**PRMT14, Probable histone-arginine methyltransferase 1.4 in Arabidopsis thaliana**

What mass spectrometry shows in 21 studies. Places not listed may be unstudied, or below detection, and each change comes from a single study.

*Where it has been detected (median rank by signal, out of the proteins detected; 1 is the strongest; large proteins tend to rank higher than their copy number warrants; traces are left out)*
- embryo	rank 280 of 1900 (1 study)
- mature pollen	rank 1300 of 3700 (1 study)
- root	rank 2300 of 6600 (5 studies, 1900 to 2800)
- whole plant	rank 2600 of 7700 (2 studies, 2000 to 3100)
- cultured cells	rank 2100 of 5100 (2 studies, 1800 to 2500)
- shoot	rank 2400 of 5300 (2 studies, 2100 to 2700)
- seed	rank 2900 of 7800 (1 study)
- cell suspension culture	rank 2900 of 4800 (1 study)
- seedling	rank 3100 of 5600 (8 studies, middle half 2700 to 3200)

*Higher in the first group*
- 3-day-old Arabidopsis thaliana seedlings | bpg2 mutant with heterozygous uS10c deletion vs wild type | 3.6x (n=3)
- Arabidopsis thaliana plants | nitrogen starvation vs control with nitrogen, in atg7 knockout | 1.8x (n=4)
- Arabidopsis thaliana plants | nitrogen starvation vs control with nitrogen, in atg8 nine-gene mutant | 1.5x (n=4)